**Saccharomyces cerevisiae BXI1, Bax inhibitor 1**

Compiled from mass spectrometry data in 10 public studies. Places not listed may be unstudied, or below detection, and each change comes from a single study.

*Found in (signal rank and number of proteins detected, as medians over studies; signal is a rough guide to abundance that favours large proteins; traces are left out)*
  cultured cells [rank 2200 of 3900 (7 studies, 200 to 3000)]

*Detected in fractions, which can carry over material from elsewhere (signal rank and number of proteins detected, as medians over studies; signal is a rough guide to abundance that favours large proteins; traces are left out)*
  cultured cells, vacuolar membrane [rank 480 of 2600 (1 study)]

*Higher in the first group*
  10 h vs 0 h in sporulation medium — diploid SK1 budding yeast cells — 2.8-fold (n=3)

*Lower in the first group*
  nitrogen limitation (C/N 50) vs carbon limitation — Saccharomyces cerevisiae chemostat cultures at dilution rate 0.2 per hour — 1.5-fold (n=2)

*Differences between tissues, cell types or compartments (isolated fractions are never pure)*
  Elo3-isolated ER membranes vs whole cell lysate — Saccharomyces cerevisiae cells expressing Elo3 bait grown in SCD complete medium — 12-fold higher (n=3)
  Rtn1-isolated ER membranes vs whole cell lysate — Saccharomyces cerevisiae cells expressing Rtn1 bait grown in SCD complete medium — 7.6-fold higher (n=3)